== Brassica napus inner cotyledon proteins at late versus mid seed storage ==

Inner cotyledons were hand-dissected from developing oilseed rape seeds (cultivar Express 617) at the mid and late storage stages and compared. During this period the cotyledons continue to fill with storage proteins and oil while cell division winds down.

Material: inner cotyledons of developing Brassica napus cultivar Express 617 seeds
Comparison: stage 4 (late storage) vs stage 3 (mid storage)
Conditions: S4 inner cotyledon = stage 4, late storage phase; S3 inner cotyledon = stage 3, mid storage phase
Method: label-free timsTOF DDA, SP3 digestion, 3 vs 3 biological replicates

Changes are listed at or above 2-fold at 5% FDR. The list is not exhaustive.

Of 9910 proteins compared, 13 were higher and 6 lower in “S4 inner cotyledon” than in “S3 inner cotyledon”.

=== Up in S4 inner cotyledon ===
NP_001303118.1 11-beta-hydroxysteroid dehydrogenase 1B-like (A03p27840.1_BnaDAR): 32x, 3/3 agree, q=0.01; No Annotation (C07p28800.1_BnaDAR): 19x, 3/3 agree, q=0.02; A04p24650.1_BnaDAR: 17x, 3/3 agree, q=0.02; XP_009111303.1 sucrose synthase 3 (A09p01730.1_BnaDAR): 16x, 3/3 agree, q=0.03; XP_013656366.1 cruciferin CRU1-like (A08p20020.1_BnaDAR): 13x, 3/3 agree, q=0.02; No Annotation (A06p46450.1_BnaDAR): 11x, 3/3 agree, q=0.02; XP_013585668.1 cruciferin CRU4 (C05p02230.1_BnaDAR): 3.2x, 3/3 agree, q=0.03.

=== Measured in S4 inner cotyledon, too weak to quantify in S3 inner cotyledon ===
XP_009116752.2 probable pectinesterase/pectinesterase inhibitor 36 (A09p52900.1_BnaDAR): 3/3 replicates; XP_022569286.1 kunitz trypsin inhibitor 1-like (C09p22220.1_BnaDAR): 3/3 replicates; XP_009113274.3 kunitz trypsin inhibitor 4-like (A09p17870.1_BnaDAR): 3/3 replicates; XP_013630072.1 cytochrome P450 89A9 (C03p40530.1_BnaDAR): 3/3 replicates; XP_009110463.1 heat shock 70 kDa protein 5 (A08p31430.1_BnaDAR): 3/3 replicates; A02p12660.1_BnaDAR: 3/3 replicates.

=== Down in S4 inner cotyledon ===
XP_013686942.1 DNA replication licensing factor MCM6 isoform X1 (C07p27530.1_BnaDAR): 18x, 3/3 agree, q=0.03.

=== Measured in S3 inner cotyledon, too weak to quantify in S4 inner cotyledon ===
XP_013623161.1 DNA replication licensing factor MCM7 (A03p31270.1_BnaDAR): 3/3 replicates; A03p06120.1_BnaDAR: 3/3 replicates; XP_009148915.1 protein TSS isoform X1 (A06p11290.1_BnaDAR): 3/3 replicates; XP_009151140.1 DEAD-box ATP-dependent RNA helicase 3, chloroplastic (A06p36800.1_BnaDAR): 3/3 replicates; A03p45850.1_BnaDAR: 3/3 replicates.

The storage globulins cruciferin CRU4 and a CRU1-like protein rise, together with sucrose synthase 3 and an 11-beta-hydroxysteroid dehydrogenase-like protein, a family that in plants includes the steroleosins of oil bodies. Kunitz-type trypsin inhibitors appear only at the later stage. The replication licensing factors MCM6 and MCM7 fall, consistent with the end of cell proliferation.